# Trypanosoma cruzi Protein transport protein sec31, putative (Tc00.1047053506297.290)

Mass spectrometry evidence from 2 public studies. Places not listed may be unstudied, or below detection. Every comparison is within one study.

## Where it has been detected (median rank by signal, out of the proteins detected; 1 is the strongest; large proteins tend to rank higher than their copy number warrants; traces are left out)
- amastigotes — no. 730 of 4700 (1 study)
- trypomastigotes — no. 820 of 3400 (1 study)
- epimastigotes — no. 1300 of 7500 (1 study)
- cultured cells — no. 1100 of 1900 (1 study)

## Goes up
- amastigote vs epimastigote stage, in Trypanosoma cruzi CL Brener parasites: 1.8x (n=8)